Gallus gallus MGMT (Methylated-DNA--protein-cysteine methyltransferase)

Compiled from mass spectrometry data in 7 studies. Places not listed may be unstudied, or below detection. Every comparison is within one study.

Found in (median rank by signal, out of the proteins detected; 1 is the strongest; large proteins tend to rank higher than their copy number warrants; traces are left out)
bursa of Fabricius (Gallus gallus with Reticuloendotheliosis virus) [no. 1900 of 5600 (1 study)]
DT40 cells [no. 1800 of 5100 (2 studies, 1700 to 2000)]
chondrogenic micromass culture [no. 3300 of 5900 (1 study)]
brain [no. 3600 of 6300 (1 study)]
liver [no. 3500 of 5300 (1 study)]

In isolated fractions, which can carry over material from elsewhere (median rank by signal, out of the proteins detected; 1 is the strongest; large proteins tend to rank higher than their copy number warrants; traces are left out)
DT40 cells, chromatin [no. 1100 of 4200 (1 study)]

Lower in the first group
day 6 vs day 1 of chondrogenic culture, in chondrogenic micromass cultures from chicken embryonic limb bud chondroprogenitor cells: 3x (n=3)

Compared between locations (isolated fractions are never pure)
migrasomes (trypsin) vs cell body, in Gallus gallus embryo cells: 1.4x lower (n=2)